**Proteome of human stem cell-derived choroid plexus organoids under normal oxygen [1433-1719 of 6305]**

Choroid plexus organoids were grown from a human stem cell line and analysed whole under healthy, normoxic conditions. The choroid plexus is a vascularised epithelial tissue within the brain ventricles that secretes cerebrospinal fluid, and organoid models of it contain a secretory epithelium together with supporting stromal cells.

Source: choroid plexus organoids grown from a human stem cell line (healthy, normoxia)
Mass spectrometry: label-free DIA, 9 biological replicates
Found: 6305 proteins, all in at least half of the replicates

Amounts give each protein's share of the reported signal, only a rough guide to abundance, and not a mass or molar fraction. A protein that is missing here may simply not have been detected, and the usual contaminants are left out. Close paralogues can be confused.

1433. SNRPA1 – U2 small nuclear ribonucleoprotein A': 72 ppm
1434. PTPN11 – Tyrosine-protein phosphatase non-receptor type 11: 72 ppm
1435. RABEP1 – Rab GTPase-binding effector protein 1: 72 ppm
1436. BLVRA – Biliverdin reductase A: 72 ppm
1437. RPL24 – Large ribosomal subunit protein eL24: 72 ppm
1438. CPNE3 – Copine-3: 72 ppm
1439. RPA1 – Replication protein A 70 kDa DNA-binding subunit: 72 ppm
1440. HCFC1 – Host cell factor 1: 72 ppm
1441. COPB1 – Coatomer subunit beta: 72 ppm
1442. MAP2K1 – Dual specificity mitogen-activated protein kinase kinase 1: 72 ppm
1443. ANK2 – Ankyrin-2: 72 ppm
1444. DLAT – Dihydrolipoyllysine-residue acetyltransferase component of pyruvate dehydrogenase complex, mitochondrial: 71 ppm
1445. RBM39 – RNA-binding protein 39: 71 ppm
1446. CMAS – N-acylneuraminate cytidylyltransferase: 71 ppm
1447. UFM1 – Ubiquitin-fold modifier 1: 71 ppm
1448. EIF3H – Eukaryotic translation initiation factor 3 subunit H: 71 ppm
1449. ACSF2 – Medium-chain acyl-CoA ligase ACSF2, mitochondrial: 71 ppm
1450. IVL – Involucrin: 71 ppm
1451. WNK2 – Serine/threonine-protein kinase WNK2: 71 ppm
1452. RNPS1 – RNA-binding protein with serine-rich domain 1: 71 ppm
1453. GALNT2 – Polypeptide N-acetylgalactosaminyltransferase 2: 71 ppm
1454. GBA1 – Lysosomal acid glucosylceramidase: 70 ppm
1455. RPP38 – Ribonuclease P protein subunit p38: 70 ppm
1456. ERC1 – ELKS/Rab6-interacting/CAST family member 1: 70 ppm
1457. MACROD1 – ADP-ribose glycohydrolase MACROD1: 70 ppm
1458. PPT1 – Palmitoyl-protein thioesterase 1: 70 ppm
1459. CNP – 2',3'-cyclic-nucleotide 3'-phosphodiesterase: 70 ppm
1460. GGT1 – Glutathione hydrolase 1 proenzyme: 70 ppm
1461. MDK – Midkine: 70 ppm
1462. MRE11 – Double-strand break repair protein MRE11: 70 ppm
1463. DPP9 – Dipeptidyl peptidase 9: 70 ppm
1464. SREK1 – Splicing regulatory glutamine/lysine-rich protein 1: 70 ppm
1465. API5 – Apoptosis inhibitor 5: 70 ppm
1466. SDF4 – 45 kDa calcium-binding protein: 70 ppm
1467. FAHD2A – Oxaloacetate tautomerase FAHD2A, mitochondrial: 69 ppm
1468. DYNC1LI2 – Cytoplasmic dynein 1 light intermediate chain 2: 69 ppm
1469. FSTL1 – Follistatin-related protein 1: 69 ppm
1470. BIN1 – Myc box-dependent-interacting protein 1: 69 ppm
1471. GPD2 – Glycerol-3-phosphate dehydrogenase, mitochondrial: 69 ppm
1472. EBNA1BP2 – Probable rRNA-processing protein EBP2: 69 ppm
1473. QARS1 – Glutamine--tRNA ligase: 69 ppm
1474. LAD1 – Ladinin-1: 69 ppm
1475. CNN2 – Calponin-2: 69 ppm
1476. MOB4 – MOB-like protein phocein: 69 ppm
1477. PPM1A – Protein phosphatase 1A: 69 ppm
1478. TTLL12 – Tubulin--tyrosine ligase-like protein 12: 69 ppm
1479. NRDC – Nardilysin: 69 ppm
1480. CDV3 – Protein CDV3 homolog: 69 ppm
1481. MECR – Enoyl-[acyl-carrier-protein] reductase, mitochondrial: 69 ppm
1482. SORBS3 – Vinexin: 68 ppm
1483. KLC4 – Kinesin light chain 4: 68 ppm
1484. CHMP1B – Charged multivesicular body protein 1b: 68 ppm
1485. NCSTN – Nicastrin: 68 ppm
1486. SH3GLB1 – Endophilin-B1: 68 ppm
1487. MYADM – Myeloid-associated differentiation marker: 68 ppm
1488. PPP1R7 – Protein phosphatase 1 regulatory subunit 7: 68 ppm
1489. PHF5A – PHD finger-like domain-containing protein 5A: 68 ppm
1490. STRN – Striatin: 68 ppm
1491. PLCD1 – 1-phosphatidylinositol 4,5-bisphosphate phosphodiesterase delta-1: 68 ppm
1492. NAXD – ATP-dependent (S)-NAD(P)H-hydrate dehydratase: 68 ppm
1493. SNX5 – Sorting nexin-5: 68 ppm
1494. UAP1 – UDP-N-acetylhexosamine pyrophosphorylase: 68 ppm
1495. SEC22B – Vesicle-trafficking protein SEC22b: 68 ppm
1496. COPG1 – Coatomer subunit gamma-1: 68 ppm
1497. NECTIN2 – Nectin-2: 68 ppm
1498. AUH – Methylglutaconyl-CoA hydratase, mitochondrial: 68 ppm
1499. RECQL – ATP-dependent DNA helicase Q1: 68 ppm
1500. GMFB – Glia maturation factor beta: 67 ppm
1501. IRGQ – Immunity-related GTPase family Q protein: 67 ppm
1502. RAB35 – Ras-related protein Rab-35: 67 ppm
1503. CDC5L – Cell division cycle 5-like protein: 67 ppm
1504. VWA5A – von Willebrand factor A domain-containing protein 5A: 67 ppm
1505. RNMT – mRNA cap guanine-N(7) methyltransferase: 67 ppm
1506. VPS26B – Vacuolar protein sorting-associated protein 26B: 67 ppm
1507. RPL36A/RPL36AL – Large ribosomal subunit protein eL42: 67 ppm
1508. SH3BP1 – SH3 domain-binding protein 1: 67 ppm
1509. BPNT1 – 3'(2'),5'-bisphosphate nucleotidase 1: 67 ppm
1510. CLIP1 – CAP-Gly domain-containing linker protein 1: 67 ppm
1511. SUPT6H – Transcription elongation factor SPT6: 67 ppm
1512. KREMEN2 – Kremen protein 2: 67 ppm
1513. EIF3C – Eukaryotic translation initiation factor 3 subunit C: 67 ppm
1514. HDGFL3 – Hepatoma-derived growth factor-related protein 3: 67 ppm
1515. GET3 – ATPase GET3: 67 ppm
1516. CBR3 – Carbonyl reductase [NADPH] 3: 67 ppm, seen in 8 of 9
1517. PYCR2 – Pyrroline-5-carboxylate reductase 2: 67 ppm
1518. SH3PXD2B – SH3 and PX domain-containing protein 2B: 66 ppm
1519. ATXN2L – Ataxin-2-like protein: 66 ppm
1520. TOM1 – Target of Myb1 membrane trafficking protein: 66 ppm
1521. CSNK2A2 – Casein kinase II subunit alpha': 66 ppm
1522. AK3 – GTP:AMP phosphotransferase AK3, mitochondrial: 66 ppm
1523. PGRMC2 – Membrane-associated progesterone receptor component 2: 66 ppm
1524. NT5C – 5'(3')-deoxyribonucleotidase, cytosolic type: 66 ppm
1525. TRAPPC3 – Trafficking protein particle complex subunit 3: 66 ppm
1526. SHFL – Shiftless antiviral inhibitor of ribosomal frameshifting protein: 66 ppm
1527. AP1B1 – AP-1 complex subunit beta-1: 66 ppm
1528. CRELD2 – Protein disulfide isomerase CRELD2: 66 ppm
1529. RBM12 – RNA-binding protein 12: 66 ppm
1530. NRP1 – Neuropilin-1: 66 ppm
1531. ACAA1 – 3-ketoacyl-CoA thiolase, peroxisomal: 66 ppm
1532. MRPL37 – Large ribosomal subunit protein mL37: 66 ppm
1533. CD248 – Endosialin: 66 ppm
1534. GNB1 – Guanine nucleotide-binding protein G(I)/G(S)/G(T) subunit beta-1: 66 ppm
1535. ANKHD1 – Ankyrin repeat and KH domain-containing protein 1: 66 ppm
1536. ACOT7 – Cytosolic acyl coenzyme A thioester hydrolase: 65 ppm
1537. DGLUCY – D-glutamate cyclase, mitochondrial: 65 ppm
1538. LXN – Latexin: 65 ppm
1539. STRN3 – Striatin-3: 65 ppm
1540. IMPDH1 – Inosine-5'-monophosphate dehydrogenase 1: 65 ppm
1541. DNAJA1 – DnaJ homolog subfamily A member 1: 65 ppm
1542. VARS1 – Valine--tRNA ligase: 65 ppm
1543. GRPEL1 – GrpE protein homolog 1, mitochondrial: 65 ppm
1544. SAFB2 – Scaffold attachment factor B2: 65 ppm
1545. CRYZL1 – Quinone oxidoreductase-like protein 1: 65 ppm
1546. CTBP2 – C-terminal-binding protein 2: 65 ppm
1547. ARRB1 – Beta-arrestin-1: 65 ppm
1548. SH3BGRL – Adapter SH3BGRL: 65 ppm
1549. GSTT1 – Glutathione S-transferase theta-1: 65 ppm
1550. TMED9 – Transmembrane emp24 domain-containing protein 9: 64 ppm
1551. RAB2A – Ras-related protein Rab-2A: 64 ppm
1552. NEFL – Neurofilament light polypeptide: 64 ppm
1553. LTBP4 – Latent-transforming growth factor beta-binding protein 4: 64 ppm
1554. BZW1 – eIF5-mimic protein 2: 64 ppm
1555. QSOX1 – Sulfhydryl oxidase 1: 64 ppm
1556. GPRC5A – Retinoic acid-induced protein 3: 64 ppm
1557. NCK1 – SH2/SH3 adapter protein NCK1: 64 ppm
1558. COPS2 – COP9 signalosome complex subunit 2: 64 ppm
1559. PDCD5 – Programmed cell death protein 5: 64 ppm
1560. SNX1 – Sorting nexin-1: 64 ppm
1561. AK4 – Adenylate kinase 4, mitochondrial: 64 ppm
1562. EPS15L1 – Epidermal growth factor receptor substrate 15-like 1: 64 ppm
1563. SEPTIN10 – Septin-10: 64 ppm
1564. PALM – Paralemmin-1: 64 ppm
1565. TRAP1 – Heat shock protein 75 kDa, mitochondrial: 63 ppm
1566. TUBB2B – Tubulin beta-2B chain: 63 ppm
1567. PPIL1 – Peptidyl-prolyl cis-trans isomerase-like 1: 63 ppm
1568. REXO2 – Oligoribonuclease, mitochondrial: 63 ppm
1569. UQCRC1 – Cytochrome b-c1 complex subunit 1, mitochondrial: 63 ppm
1570. PLXNB2 – Plexin-B2: 63 ppm
1571. NOLC1 – Nucleolar and coiled-body phosphoprotein 1: 63 ppm
1572. GCDH – Glutaryl-CoA dehydrogenase, mitochondrial: 63 ppm
1573. STXBP3 – Syntaxin-binding protein 3: 63 ppm
1574. TCOF1 – Treacle protein: 63 ppm
1575. TXLNA – Alpha-taxilin: 63 ppm
1576. SNRPA – U1 small nuclear ribonucleoprotein A: 63 ppm
1577. NPLOC4 – Nuclear protein localization protein 4 homolog: 62 ppm
1578. MFAP4 – Microfibril-associated glycoprotein 4: 62 ppm
1579. SULT1A1 – Sulfotransferase 1A1: 62 ppm
1580. BCKDHA – 2-oxoisovalerate dehydrogenase subunit alpha, mitochondrial: 62 ppm
1581. EIF4E – Eukaryotic translation initiation factor 4E: 62 ppm
1582. TAF15 – TATA-binding protein-associated factor 2N: 62 ppm
1583. HSPA2 – Heat shock-related 70 kDa protein 2: 62 ppm
1584. GTF2F1 – General transcription factor IIF subunit 1: 62 ppm
1585. L3HYPDH – Trans-3-hydroxy-L-proline dehydratase: 62 ppm
1586. ADPRS – ADP-ribosylhydrolase ARH3: 62 ppm
1587. LSM3 – U6 snRNA-associated Sm-like protein LSm3: 62 ppm
1588. ACTR10 – Actin-related protein 10: 62 ppm
1589. POLR2A – DNA-directed RNA polymerase II subunit RPB1: 62 ppm
1590. BCKDHB – 2-oxoisovalerate dehydrogenase subunit beta, mitochondrial: 62 ppm
1591. TSTD1 – Thiosulfate:glutathione sulfurtransferase: 62 ppm
1592. UBE2V2 – Ubiquitin-conjugating enzyme E2 variant 2: 62 ppm
1593. CD9 – CD9 antigen: 62 ppm
1594. CREG1 – Protein CREG1: 61 ppm
1595. SF3B1 – Splicing factor 3B subunit 1: 61 ppm
1596. CTSH – Pro-cathepsin H: 61 ppm
1597. IPO5 – Importin-5: 61 ppm
1598. GLA – Alpha-galactosidase A: 61 ppm
1599. IFI16 – Gamma-interferon-inducible protein 16: 61 ppm
1600. CRMP1 – Dihydropyrimidinase-related protein 1: 61 ppm
1601. MANF – Mesencephalic astrocyte-derived neurotrophic factor: 61 ppm
1602. PBDC1 – Protein PBDC1: 61 ppm
1603. GCC2 – GRIP and coiled-coil domain-containing protein 2: 61 ppm
1604. ATP5F1E – ATP synthase F(1) complex subunit epsilon, mitochondrial: 61 ppm
1605. PTPA – Serine/threonine-protein phosphatase 2A activator: 61 ppm
1606. GPC1 – Glypican-1: 61 ppm
1607. TMT1A – Thiol S-methyltransferase TMT1A: 61 ppm
1608. C8orf82 – UPF0598 protein C8orf82: 61 ppm
1609. PRKACA/PRKACB – cAMP-dependent protein kinase catalytic subunit alpha: 61 ppm
1610. NDUFS1 – NADH-ubiquinone oxidoreductase 75 kDa subunit, mitochondrial: 61 ppm
1611. PYCR3 – Pyrroline-5-carboxylate reductase 3: 61 ppm
1612. AOC1 – Diamine oxidase [copper-containing]: 60 ppm
1613. RRM1 – Ribonucleoside-diphosphate reductase large subunit: 60 ppm
1614. HAGH – Hydroxyacylglutathione hydrolase, mitochondrial: 60 ppm
1615. CASP7 – Caspase-7: 60 ppm
1616. LSM6 – U6 snRNA-associated Sm-like protein LSm6: 60 ppm
1617. CD81 – CD81 antigen: 60 ppm
1618. CARHSP1 – Calcium-regulated heat-stable protein 1: 60 ppm
1619. GALK2 – N-acetylgalactosamine kinase: 60 ppm
1620. FUCA2 – Plasma alpha-L-fucosidase: 60 ppm
1621. PPP6C – Serine/threonine-protein phosphatase 6 catalytic subunit: 60 ppm
1622. THBD – Thrombomodulin: 60 ppm
1623. H2AZ1/H2AZ2 – Histone H2A.Z: 60 ppm
1624. ACOX2 – Peroxisomal acyl-coenzyme A oxidase 2: 60 ppm
1625. AGO2 – Protein argonaute-2: 59 ppm
1626. MRPL19 – Large ribosomal subunit protein bL19m: 59 ppm
1627. NAA15 – N-alpha-acetyltransferase 15, NatA auxiliary subunit: 59 ppm
1628. PSMB8 – Proteasome subunit beta type-8: 59 ppm
1629. PAIP1 – Polyadenylate-binding protein-interacting protein 1: 59 ppm
1630. C1QBP – Complement component 1 Q subcomponent-binding protein, mitochondrial: 59 ppm
1631. RBM4B/RBM4 – RNA-binding protein 4B: 59 ppm
1632. MRPL45 – Large ribosomal subunit protein mL45: 59 ppm
1633. VPS4A – Vacuolar protein sorting-associated protein 4A: 59 ppm
1634. BOLA2 – BolA-like protein 2: 59 ppm
1635. SEZ6L2 – Seizure 6-like protein 2: 59 ppm
1636. PKP2 – Plakophilin-2: 59 ppm
1637. EFNB1 – Ephrin-B1: 59 ppm
1638. RRP9 – U3 small nucleolar RNA-interacting protein 2: 59 ppm
1639. GTPBP4 – GTP-binding protein 4: 59 ppm
1640. PQBP1 – Polyglutamine-binding protein 1: 59 ppm
1641. CDH2 – Cadherin-2: 58 ppm
1642. PSME2 – Proteasome activator complex subunit 2: 58 ppm
1643. STT3B – Dolichyl-diphosphooligosaccharide--protein glycosyltransferase subunit STT3B: 58 ppm
1644. ATRN – Attractin: 58 ppm
1645. SKIC8 – Superkiller complex protein 8: 58 ppm
1646. CENPVL3 – Centromere protein V-like protein 3: 58 ppm, seen in 6 of 9
1647. ACSF3 – Malonate--CoA ligase ACSF3, mitochondrial: 58 ppm
1648. TRIP10 – Cdc42-interacting protein 4: 58 ppm
1649. CHID1 – Chitinase domain-containing protein 1: 58 ppm
1650. AKR1C2 – Aldo-keto reductase family 1 member C2: 58 ppm
1651. NEU1 – Sialidase-1: 58 ppm
1652. GCA – Grancalcin: 58 ppm
1653. GAP43 – Neuromodulin: 58 ppm
1654. CAPS – Calcyphosin: 58 ppm
1655. RBKS – Ribokinase: 58 ppm
1656. AACS – Acetoacetyl-CoA synthetase: 58 ppm
1657. DTNA – Dystrobrevin alpha: 58 ppm
1658. ASPH – Aspartyl/asparaginyl beta-hydroxylase: 58 ppm
1659. CST3 – Cystatin-C: 58 ppm
1660. WASL – Actin nucleation-promoting factor WASL: 58 ppm
1661. STX7 – Syntaxin-7: 58 ppm
1662. MPHOSPH10 – U3 small nucleolar ribonucleoprotein protein MPP10: 58 ppm
1663. CEACAM5 – Cell adhesion molecule CEACAM5: 58 ppm
1664. SIK1 – Serine/threonine-protein kinase SIK1: 58 ppm, seen in 8 of 9
1665. FCSK – L-fucose kinase: 57 ppm
1666. MAP1LC3A – Microtubule-associated protein 1 light chain 3 alpha: 57 ppm
1667. CIRBP – Cold-inducible RNA-binding protein: 57 ppm
1668. CTPS1 – CTP synthase 1: 57 ppm
1669. CAMK2D – Calcium/calmodulin-dependent protein kinase type II subunit delta: 57 ppm
1670. ABRAXAS2 – BRISC complex subunit Abraxas 2: 57 ppm
1671. CPT2 – Carnitine O-palmitoyltransferase 2, mitochondrial: 57 ppm
1672. CYRIB – CYFIP-related Rac1 interactor B: 57 ppm
1673. GNA11 – Guanine nucleotide-binding protein subunit alpha-11: 57 ppm
1674. TXNIP – Thioredoxin-interacting protein: 57 ppm
1675. MEMO1 – Protein MEMO1: 57 ppm
1676. DNAJC7 – DnaJ homolog subfamily C member 7: 57 ppm
1677. PSPH – Phosphoserine phosphatase: 57 ppm
1678. TM9SF3 – Transmembrane 9 superfamily member 3: 57 ppm
1679. SMU1 – WD40 repeat-containing protein SMU1: 57 ppm
1680. FKBP14 – Peptidyl-prolyl cis-trans isomerase FKBP14: 57 ppm, seen in 8 of 9
1681. SEPHS2 – Selenide, water dikinase 2: 57 ppm
1682. UBQLN2 – Ubiquilin-2: 56 ppm
1683. PTPRK – Receptor-type tyrosine-protein phosphatase kappa: 56 ppm
1684. NAPA – Alpha-soluble NSF attachment protein: 56 ppm
1685. TTC1 – Tetratricopeptide repeat protein 1: 56 ppm
1686. SARS2 – Serine--tRNA ligase, mitochondrial: 56 ppm
1687. PTBP2 – Polypyrimidine tract-binding protein 2: 56 ppm, seen in 8 of 9
1688. ITGA6 – Integrin alpha-6: 56 ppm
1689. ADO – 2-aminoethanethiol dioxygenase: 56 ppm
1690. ILKAP – Integrin-linked kinase-associated serine/threonine phosphatase 2C: 56 ppm
1691. SNX6 – Sorting nexin-6: 56 ppm
1692. NES – Nestin: 56 ppm
1693. GTPBP1 – GTP-binding protein 1: 56 ppm
1694. CBX5 – Chromobox protein homolog 5: 56 ppm
1695. SERPINB2 – Plasminogen activator inhibitor 2: 56 ppm
1696. SBDS – Ribosome maturation protein SBDS: 56 ppm
1697. MAN1A1 – Mannosyl-oligosaccharide 1,2-alpha-mannosidase IA: 56 ppm
1698. LPP – Lipoma-preferred partner: 56 ppm
1699. MTHFD2 – Bifunctional methylenetetrahydrofolate dehydrogenase/cyclohydrolase, mitochondrial: 55 ppm
1700. SCRIB – Protein scribble homolog: 55 ppm
1701. DDX6 – Probable ATP-dependent RNA helicase DDX6: 55 ppm
1702. NUP93 – Nuclear pore complex protein Nup93: 55 ppm
1703. XPNPEP2 – Xaa-Pro aminopeptidase 2: 55 ppm
1704. CPSF1 – Cleavage and polyadenylation specificity factor subunit 1: 55 ppm
1705. XRN2 – 5'-3' exoribonuclease 2: 55 ppm
1706. LNPEP – Leucyl-cystinyl aminopeptidase: 55 ppm
1707. EIF4G2 – Eukaryotic translation initiation factor 4 gamma 2: 55 ppm
1708. SRSF2 – Serine/arginine-rich splicing factor 2: 55 ppm
1709. LARS2 – Leucine--tRNA ligase, mitochondrial: 55 ppm
1710. SLK – STE20-like serine/threonine-protein kinase: 55 ppm
1711. PPP4R1 – Serine/threonine-protein phosphatase 4 regulatory subunit 1: 55 ppm
1712. AMDHD2 – N-acetylglucosamine-6-phosphate deacetylase: 55 ppm
1713. IDH3B – Isocitrate dehydrogenase [NAD] subunit beta, mitochondrial: 55 ppm
1714. GLDC – Glycine dehydrogenase (decarboxylating), mitochondrial: 54 ppm
1715. TRIOBP – TRIO and F-actin-binding protein: 54 ppm
1716. WASF2 – Actin-binding protein WASF2: 54 ppm
1717. SMC1A – Structural maintenance of chromosomes protein 1A: 54 ppm
1718. GNAI1 – Guanine nucleotide-binding protein G(i) subunit alpha-1: 54 ppm
1719. STT3A – Dolichyl-diphosphooligosaccharide--protein glycosyltransferase subunit STT3A: 54 ppm